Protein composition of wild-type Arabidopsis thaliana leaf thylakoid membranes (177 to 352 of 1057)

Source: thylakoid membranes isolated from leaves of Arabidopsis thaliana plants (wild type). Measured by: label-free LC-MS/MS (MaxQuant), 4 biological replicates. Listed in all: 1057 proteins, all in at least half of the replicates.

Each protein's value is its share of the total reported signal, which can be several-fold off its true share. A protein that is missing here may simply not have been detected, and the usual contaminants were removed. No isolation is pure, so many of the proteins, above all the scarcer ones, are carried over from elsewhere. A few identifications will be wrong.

| Gene | Accession | Name | Share (ppm) | Annotated in |
| --- | --- | --- | --- | --- |
| BCA1 | P27140 | Beta carbonic anhydrase 1, chloroplastic | 340 | plastid and chloroplast |
| ndhM | Q2V2S7 | NAD(P)H-quinone oxidoreductase subunit M, chloroplastic | 340 | plastid and chloroplast |
| YCF54 | Q9LVM3 | Protein YCF54, chloroplastic | 330 | plastid and chloroplast |
| RPS9 | Q9XJ27 | Small ribosomal subunit protein uS9c | 330 | plastid and chloroplast |
| STR11 | Q0WWT7 | Rhodanese-like domain-containing protein 11, chloroplastic | 330 | plastid and chloroplast |
| rps2 | P56797 | Small ribosomal subunit protein uS2c | 320 | plastid and chloroplast |
| RPL11 | Q9MAP3 | Large ribosomal subunit protein uL11c | 320 | plastid and chloroplast |
| ndhI | P56755 | NAD(P)H-quinone oxidoreductase subunit I, chloroplastic | 320 | plastid and chloroplast |
| GAPA2 | Q9LPW0 | Glyceraldehyde-3-phosphate dehydrogenase GAPA2, chloroplastic | 320 | plastid and chloroplast |
| VDAC1 | Q9SRH5 | Mitochondrial outer membrane protein porin 1 | 320 | mitochondrion |
| FLU | Q940U6 | Protein FLUORESCENT IN BLUE LIGHT, chloroplastic | 310 | plastid and chloroplast |
| CSP41B | Q9SA52 | Chloroplast stem-loop binding protein of 41 kDa b, chloroplastic | 310 | plastid and chloroplast |
| VDAC3 | Q9SMX3 | Mitochondrial outer membrane protein porin 3 | 300 | cell membrane and mitochondrion |
| RPL4 | O50061 | Large ribosomal subunit protein uL4c | 290 | plastid and chloroplast |
| rps4 | P56799 | Small ribosomal subunit protein uS4c | 290 | plastid and chloroplast |
| At1g14345 | Q949S6 | NAD(P)-linked oxidoreductase superfamily protein | 290 |  |
| At5g51010 | Q9FI47 | Rubredoxin-like superfamily protein | 290 |  |
| At2g34460 | Q8H124 | Uncharacterized protein At2g34460, chloroplastic | 280 | plastid and chloroplast |
| FZL | Q1KPV0 | Probable transmembrane GTPase FZO-like, chloroplastic | 280 | plastid and chloroplast |
| PPD6 | Q9LXX5 | PsbP domain-containing protein 6, chloroplastic | 280 | plastid and chloroplast |
| MED24.18 | Q940I2 | Thioredoxin family protein | 280 |  |
| CP29B | Q9ZUU4 | RNA-binding protein CP29B, chloroplastic | 270 | plastid and chloroplast |
| PDS | Q07356 | 15-cis-phytoene desaturase, chloroplastic/chromoplastic | 270 | plastid and chloroplast |
| ndhK | P56756 | NAD(P)H-quinone oxidoreductase subunit K, chloroplastic | 270 | plastid and chloroplast |
| PYG7 | B9DHG0 | Tetratricopeptide repeat domain-containing protein PYG7, chloroplastic | 270 | plastid and chloroplast |
| At3g47520 | Q9SN86 | Malate dehydrogenase, chloroplastic | 260 | plastid and chloroplast |
| MRH10.13 | Q9FNC4 | HAD superfamily, subfamily IIIB acid phosphatase | 260 |  |
| BOU | Q93XM7 | Mitochondrial carnitine/acylcarnitine carrier-like protein | 260 | mitochondrion |
| TPT | Q9ZSR7 | Triose phosphate/phosphate translocator TPT, chloroplastic | 260 | plastid and chloroplast |
| rps8 | P56801 | Small ribosomal subunit protein uS8c | 260 | plastid and chloroplast |
| RPL10 | Q9FY50 | Large ribosomal subunit protein uL10c | 260 | plastid and chloroplast |
| PAP13 | Q8S9M1 | Probable plastid-lipid-associated protein 13, chloroplastic | 260 | plastid and chloroplast |
| RPL21 | P51412 | Large ribosomal subunit protein bL21c | 250 | plastid and chloroplast |
| ACO3 | Q9SIB9 | Aconitate hydratase 3, mitochondrial | 250 | mitochondrion and cytoplasm |
| ndhN | Q9LVM2 | NAD(P)H-quinone oxidoreductase subunit N, chloroplastic | 250 | plastid and chloroplast |
| RPS20 | Q9ASV6 | Small ribosomal subunit protein bS20c | 240 | plastid and chloroplast |
| RH3 | Q8L7S8 | DEAD-box ATP-dependent RNA helicase 3, chloroplastic | 240 | plastid and chloroplast |
| rps11 | P56802 | Small ribosomal subunit protein uS11c | 240 | plastid and chloroplast |
| At2g44920 | O22160 | Thylakoid lumenal 15 kDa protein 1, chloroplastic | 240 | plastid and chloroplast |
| STN7 | Q9S713 | Serine/threonine-protein kinase STN7, chloroplastic | 240 | plastid and chloroplast |
| FKBP16-3 | O22870 | Peptidyl-prolyl cis-trans isomerase FKBP16-3, chloroplastic | 240 | plastid and chloroplast |
| GDH3 | Q9LQL0 | Glycine cleavage system H protein 3, mitochondrial | 240 | mitochondrion |
| VDE1 | Q39249 | Violaxanthin de-epoxidase, chloroplastic | 230 | plastid and chloroplast |
| EMB1467 | Q9FGI6 | NADH dehydrogenase [ubiquinone] iron-sulfur protein 1, mitochondrial | 230 | mitochondrion |
| At3g52300 | Q9FT52 | ATP synthase subunit d, mitochondrial | 230 | mitochondrion |
| LQY1 | Q8GSJ6 | Protein disulfide-isomerase LQY1, chloroplastic | 230 | plastid and chloroplast |
| At5g47190 | Q8RXX5 | Large ribosomal subunit protein bL19cy | 230 | plastid and chloroplast |
| CHL | Q9STS7 | Chloroplastic lipocalin | 230 | plastid and chloroplast |
| ALB3 | Q8LBP4 | Inner membrane protein ALBINO3, chloroplastic | 230 | plastid and chloroplast |
| PGR5 | Q9SL05 | Protein PROTON GRADIENT REGULATION 5, chloroplastic | 230 | plastid and chloroplast |
| At4g27700 | Q94A65 | Rhodanese-like domain-containing protein 14, chloroplastic | 230 | plastid and chloroplast |
| PNSL4 | Q9SCY3 | Photosynthetic NDH subunit of lumenal location 4, chloroplastic | 220 | plastid and chloroplast |
| ndhA | Q37165 | NAD(P)H-quinone oxidoreductase subunit 1, chloroplastic | 220 | plastid and chloroplast |
| CAT2 | P25819 | Catalase-2 | 220 | cytoplasm and cytosol |
| TATB | Q9XH75 | Sec-independent protein translocase protein TATB, chloroplastic | 220 | plastid and chloroplast |
| CCD4 | O49675 | Probable carotenoid cleavage dioxygenase 4, chloroplastic | 220 | plastid and chloroplast |
| CYP26-2 | F4HTT6 | Peptidyl-prolyl cis-trans isomerase CYP26-2, chloroplastic | 210 | plastid and chloroplast |
| FKBP13 | Q9SCY2 | Peptidyl-prolyl cis-trans isomerase FKBP13, chloroplastic | 210 | plastid and chloroplast |
| CCB1 | Q9LSE4 | Protein COFACTOR ASSEMBLY OF COMPLEX C SUBUNIT B CCB1, chloroplastic | 210 | plastid and chloroplast |
| At3g55410 | F4IWV2 | 2-oxoglutarate dehydrogenase, mitochondrial | 210 |  |
| rpl22 | P56795 | Large ribosomal subunit protein uL22c | 210 | plastid and chloroplast |
| RPS13 | P42732 | Small ribosomal subunit protein uS13c | 210 | plastid and chloroplast |
| NDPK3 | O49203 | Nucleoside diphosphate kinase III, chloroplastic/mitochondrial | 210 | plastid and chloroplast |
| At5g13450 | Q96251 | ATP synthase subunit O, mitochondrial | 210 | mitochondrion |
| At5g14910 | Q93VK7 | AT5g14910/F2G14_30 | 210 |  |
| LHCA5 | Q9C639 | Photosystem I chlorophyll a/b-binding protein 5, chloroplastic | 200 | plastid and chloroplast |
| PPD1 | O23403 | PsbP domain-containing protein 1, chloroplastic | 200 | plastid and chloroplast |
| PNSL2 | Q9XI73 | Photosynthetic NDH subunit of lumenal location 2, chloroplastic | 200 | plastid and chloroplast |
| rps15 | P56805 | Small ribosomal subunit protein uS15c | 200 | plastid and chloroplast |
| GLN2 | Q43127 | Glutamine synthetase, chloroplastic/mitochondrial | 200 | plastid and chloroplast |
| YCF37 | O64835 | At2g23670/F26B6.32 | 200 |  |
| HCF164 | O23166 | Thioredoxin-like protein HCF164, chloroplastic | 200 | plastid and chloroplast |
| E1 ALPHA | P52901 | Pyruvate dehydrogenase E1 component subunit alpha-1, mitochondrial | 200 | mitochondrion |
| FKBP19 | Q9LYR5 | Peptidyl-prolyl cis-trans isomerase FKBP19, chloroplastic | 190 | plastid and chloroplast |
| CPN60B1 | P21240 | Chaperonin 60 subunit beta 1, chloroplastic | 190 | plastid and chloroplast |
| TIC110 | Q8LPR9 | Protein TIC110, chloroplastic | 190 | plastid and chloroplast |
| RBG7 | Q03250 | Glycine-rich RNA-binding protein 7 | 190 | cytoplasm and nucleus |
| STN8 | Q9LZV4 | Serine/threonine-protein kinase STN8, chloroplastic | 190 | plastid and chloroplast |
| PPD5 | P82715 | PsbP domain-containing protein 5, chloroplastic | 190 | plastid and chloroplast |
| PLAT1 | O65660 | PLAT domain-containing protein 1 | 190 | endoplasmic reticulum and plastid |
| DVR | Q1H537 | Divinyl chlorophyllide a 8-vinyl-reductase, chloroplastic | 190 | plastid and chloroplast |
| rpl14 | P56792 | Large ribosomal subunit protein uL14c | 190 | plastid and chloroplast |
| LIL3.2 | Q6NKS4 | Light-harvesting complex-like protein 3 isotype 2, chloroplastic | 190 | plastid and chloroplast |
| FKBP17-2 | Q9LDY5 | Peptidyl-prolyl cis-trans isomerase FKBP17-2, chloroplastic | 190 | plastid and chloroplast |
| CLD1 | F4KBJ3 | Alpha/beta-Hydrolases superfamily protein | 190 |  |
| ABC1K1 | Q8RWG1 | Protein ACTIVITY OF BC1 COMPLEX KINASE 1, chloroplastic | 190 | plastid and chloroplast |
| RPL27 | Q9FLN4 | Large ribosomal subunit protein bL27c | 180 | plastid and chloroplast |
| MSD1 | O81235 | Superoxide dismutase [Mn] 1, mitochondrial | 180 | mitochondrion |
| At4g24930 | Q9SW33 | Thylakoid lumenal 17.9 kDa protein, chloroplastic | 180 | plastid and chloroplast |
| PDH2 | Q38799 | Pyruvate dehydrogenase E1 component subunit beta-1, mitochondrial | 180 | mitochondrion |
| ycf4 | P56788 | Photosystem I assembly protein Ycf4 | 170 | plastid and chloroplast |
| PAP9 | Q9M2P7 | Probable plastid-lipid-associated protein 9, chloroplastic | 170 | plastid and chloroplast |
| VDAC2 | Q9FJX3 | Mitochondrial outer membrane protein porin 2 | 170 | mitochondrion |
| LIR1 | Q96500 | Light-regulated protein 1, chloroplastic | 170 | plastid and chloroplast |
| rps18 | P56807 | Small ribosomal subunit protein bS18c | 170 | plastid and chloroplast |
| MET1 | Q94BS2 | Protein MET1, chloroplastic | 170 | plastid and chloroplast |
| At3g13930 | Q8RWN9 | Dihydrolipoyllysine-residue acetyltransferase component 2 of pyruvate dehydrogenase complex, mitochondrial | 170 | mitochondrion |
| VTE3 | Q9LY74 | 2-methyl-6-phytyl-1,4-hydroquinone methyltransferase, chloroplastic | 170 | plastid and chloroplast |
| At1g50450 | Q94BZ0 | At1g50450/F11F12_20 | 170 |  |
| RPS10 | Q9LK61 | Small ribosomal subunit protein uS10c | 170 | plastid and chloroplast |
| RPL24 | P92959 | Large ribosomal subunit protein uL24c | 170 | plastid and chloroplast |
| PPD4 | O49292 | PsbP domain-containing protein 4, chloroplastic | 170 | plastid and chloroplast |
| ALDH2B4 | Q9SU63 | Aldehyde dehydrogenase family 2 member B4, mitochondrial | 170 | mitochondrion |
| GAMMACA2 | Q9C6B3 | Gamma carbonic anhydrase 2, mitochondrial | 170 | mitochondrion |
| At1g65230 | Q8L604 | Transmembrane protein, putative (DUF2358) | 170 |  |
| rps14 | P56804 | Small ribosomal subunit protein uS14c | 170 | plastid and chloroplast |
| At2g21870 | Q9SJ12 | Probable ATP synthase 24 kDa subunit, mitochondrial | 170 | mitochondrion |
| RPS17 | P16180 | Small ribosomal subunit protein uS17c | 160 | plastid and chloroplast |
| GAPC2/GAPC1 | Q9FX54 | Glyceraldehyde-3-phosphate dehydrogenase GAPC2, cytosolic | 160 | cytoplasm and nucleus |
| HSP70-10 | Q9LDZ0 | Heat shock 70 kDa protein 10, mitochondrial | 160 | mitochondrion |
| RPL31 | Q9FWS4 | Large ribosomal subunit protein bL31c | 160 | plastid and chloroplast |
| TL20.3 | Q8H1Q1 | Thylakoid lumenal protein TL20.3, chloroplastic | 160 | plastid and chloroplast |
| PRXIIF | Q9M7T0 | Peroxiredoxin-2F, mitochondrial | 160 | mitochondrion |
| ADK1 | O82514 | Adenylate kinase 4 | 160 | cytoplasm |
| SCY1 | Q38885 | Preprotein translocase subunit SCY1, chloroplastic | 160 | plastid and chloroplast |
| At4g13500 | Q9T0H1 | At4g13500 | 160 |  |
| Y3IP1 | Q9LU01 | Ycf3-interacting protein 1, chloroplastic | 160 | plastid and chloroplast |
| PPH1 | P49599 | Protein phosphatase 2C 57 | 150 | membrane and plastid |
| At1g07660 | P59259 | Histone H4 | 150 | nucleus and chromosome |
| At5g08300 | P68209 | Succinate--CoA ligase [ADP-forming] subunit alpha-1, mitochondrial | 150 | mitochondrion |
| EGY2 | Q9FFK3 | Probable zinc metalloprotease EGY2, chloroplastic | 150 | plastid and chloroplast |
| CURT1C | Q9M812 | Protein CURVATURE THYLAKOID 1C, chloroplastic | 150 | plastid and chloroplast |
| rpl20 | P56794 | Large ribosomal subunit protein bL20c | 150 | plastid and chloroplast |
| OEP6 | Q9M1X3 | At3g63160 | 150 |  |
| At5g42765 | F4K329 | Plasma membrane fusion protein | 140 |  |
| At3g12345 | Q9LHH3 | FKBP-type peptidyl-prolyl cis-trans isomerase | 140 |  |
| ndhJ | P56754 | NAD(P)H-quinone oxidoreductase subunit J, chloroplastic | 140 | plastid and chloroplast |
| CSY4 | P20115 | Citrate synthase 4, mitochondrial | 140 | mitochondrion |
| VTE1 | Q94FY7 | Tocopherol cyclase, chloroplastic | 140 | plastid and chloroplast |
| STR10 | Q9SR92 | Rhodanese-like domain-containing protein 10 | 140 | membrane |
| RPS16-1 | O65686 | Small ribosomal subunit protein bS16cy | 140 | plastid and chloroplast |
| CYP20-3 | P34791 | Peptidyl-prolyl cis-trans isomerase CYP20-3, chloroplastic | 140 | plastid and chloroplast |
| CHLG | Q38833 | Chlorophyll synthase, chloroplastic | 140 | plastid and chloroplast |
| RPL17 | Q9M385 | Large ribosomal subunit protein bL17c | 140 | plastid and chloroplast |
| CYP28 | O65220 | Peptidyl-prolyl cis-trans isomerase CYP28, chloroplastic | 140 | plastid and chloroplast |
| ALDH5F1 | Q9SAK4 | Succinate-semialdehyde dehydrogenase, mitochondrial | 130 | mitochondrion |
| PPD3 | Q9S720 | PsbP domain-containing protein 3, chloroplastic | 130 | plastid and chloroplast |
| CPN60A1 | P21238 | Chaperonin 60 subunit alpha 1, chloroplastic | 130 | plastid and chloroplast |
| SDH1-1 | O82663 | Succinate dehydrogenase [ubiquinone] flavoprotein subunit 1, mitochondrial | 130 | mitochondrion |
| At5g22880/At3g46030/At1g07790/… | Q9FFC0 | Histone H2B.10 | 130 | nucleus and chromosome |
| QCR7-1 | Q9SUU5 | Cytochrome b-c1 complex subunit 7-1, mitochondrial | 130 | mitochondrion |
| At5g55070 | Q9FLQ4 | Dihydrolipoyllysine-residue succinyltransferase component of 2-oxoglutarate dehydrogenase complex 1, mitochondrial | 130 | mitochondrion |
| TRXM2 | Q9SEU8 | Thioredoxin M2, chloroplastic | 130 | plastid and chloroplast |
| At3g15360 | Q9SEU6 | Thioredoxin M4, chloroplastic | 130 | plastid and chloroplast |
| NDC1 | Q8GXR9 | Alternative NAD(P)H-ubiquinone oxidoreductase C1, chloroplastic/mitochondrial | 130 | mitochondrion and plastid |
| APX3 | Q42564 | L-ascorbate peroxidase 3 | 130 | peroxisome and glyoxysome membrane |
| HSP70-6 | Q9STW6 | Heat shock 70 kDa protein 6, chloroplastic | 130 | plastid and chloroplast |
| ACO2 | Q94A28 | Aconitate hydratase 2, mitochondrial | 130 | mitochondrion |
| OEP161 | Q9ZV24 | Outer envelope pore protein 16-1, chloroplastic | 120 | plastid and chloroplast |
| At4g13200 | Q8LDV3 | Uncharacterized protein At4g13200, chloroplastic | 120 | plastid and chloroplast |
| At5g08530 | Q9FNN5 | NADH dehydrogenase [ubiquinone] flavoprotein 1, mitochondrial | 120 | mitochondrion |
| LUT2 | Q38932 | Lycopene epsilon cyclase, chloroplastic | 120 | plastid and chloroplast |
| RPL13 | Q9SYL9 | Large ribosomal subunit protein uL13c | 120 | plastid and chloroplast |
| At2g27730 | Q9ZUX4 | Uncharacterized protein At2g27730, mitochondrial | 120 | mitochondrion |
| PAO | Q9FYC2 | Pheophorbide a oxygenase, chloroplastic | 120 | plastid and chloroplast |
| DEGP8 | Q9LU10 | Protease Do-like 8, chloroplastic | 110 | plastid and chloroplast |
| ABC1K8 | Q93Y08 | Protein ACTIVITY OF BC1 COMPLEX KINASE 8, chloroplastic | 110 | plastid and chloroplast |
| ARASP | O80885 | Membrane metalloprotease ARASP, chloroplastic | 110 | plastid and chloroplast |
| FUM1/FUM2 | P93033 | Fumarate hydratase 1, mitochondrial | 110 | mitochondrion |
| FC2 | O04921 | Ferrochelatase-2, chloroplastic | 110 | plastid and chloroplast |
| rps12-A | P62126 | Small ribosomal subunit protein uS12cz/uS12cy | 110 | plastid and chloroplast |
| DJA5 | Q940V1 | AT4g39960/T5J17_130 | 110 |  |
| HEMA1 | P42804 | Glutamyl-tRNA reductase 1, chloroplastic | 110 | plastid and chloroplast |
| ABC1K3 | Q9MA15 | Protein ACTIVITY OF BC1 COMPLEX KINASE 3, chloroplastic | 110 | plastid and chloroplast |
| IDH5 | Q945K7 | Isocitrate dehydrogenase [NAD] catalytic subunit 5, mitochondrial | 110 | mitochondrion |
| PAP2 | O49629 | Probable plastid-lipid-associated protein 2, chloroplastic | 110 | plastid and chloroplast |
| HBP5 | F4K452 | SOUL heme-binding family protein | 110 |  |
| PIFI | Q9LVZ5 | Protein POST-ILLUMINATION CHLOROPHYLL FLUORESCENCE INCREASE, chloroplastic | 110 | plastid and chloroplast |
| PSRP5 | Q9LER7 | Large ribosomal subunit protein cL37 | 100 | plastid and chloroplast |
| SECA1 | Q9SYI0 | Protein translocase subunit SECA1, chloroplastic | 100 | plastid and chloroplast |
| CYC1-2 | Q9FKS5 | Cytochrome c1 2, heme protein, mitochondrial | 100 | mitochondrion |
| YMF19 | P93303 | ATP synthase protein YMF19 | 100 | mitochondrion |
| LPA3 | Q8H0W0 | Protein LPA3 | 100 | plastid and chloroplast |
| rps19 | P56808 | Small ribosomal subunit protein uS19c | 100 | plastid and chloroplast |
| COX2 | P93285 | Cytochrome c oxidase subunit 2 | 100 | mitochondrion |
| POP2 | Q94CE5 | Gamma-aminobutyrate transaminase POP2, mitochondrial | 100 | mitochondrion |